## Early proteome response of human A375 melanoma cells to riboflavin-deficient medium

A375 melanoma cells were grown for 24 hours in DMEM with dialysed serum that either lacked riboflavin (vitamin B2) or contained 1 µM riboflavin. Riboflavin is converted to FMN and FAD, the cofactors of flavoproteins. One of these is ferroptosis suppressor protein 1 (FSP1, gene AIFM2), which regenerates lipid-soluble antioxidants and protects membranes from lipid peroxidation.

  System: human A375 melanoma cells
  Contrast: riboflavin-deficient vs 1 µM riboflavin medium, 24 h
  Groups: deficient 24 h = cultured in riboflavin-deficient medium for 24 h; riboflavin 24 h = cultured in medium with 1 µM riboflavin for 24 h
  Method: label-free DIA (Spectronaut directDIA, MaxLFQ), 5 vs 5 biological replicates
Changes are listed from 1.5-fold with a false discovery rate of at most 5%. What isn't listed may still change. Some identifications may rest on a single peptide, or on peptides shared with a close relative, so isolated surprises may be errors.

Of 7911 proteins compared, none was higher and 5 lower in “deficient 24 h” than in “riboflavin 24 h”.

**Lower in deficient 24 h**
  NQO1 NAD(P)H dehydrogenase [quinone] 1  3×, 5/5 agree, q=2e-07
  DUS3L tRNA-dihydrouridine(47) synthase [NAD(P)(+)]-like  2.3×, 5/5 agree, q=8e-07
  DUS2 tRNA-dihydrouridine(20) synthase [NAD(P)+]-like  1.7×, 5/5 agree, q=0.0004
  AIFM2 Ferroptosis suppressor protein 1  1.6×, 5/5 agree, q=0.004
  DUS1L tRNA-dihydrouridine(16/17) synthase [NAD(P)(+)]-like  1.6×, 5/5 agree, q=0.006

The five proteins that pass as decreased are all flavin-dependent enzymes: NQO1, FSP1 (AIFM2) and three tRNA dihydrouridine synthases (DUS1L, DUS2, DUS3L). None passes as increased at this early time.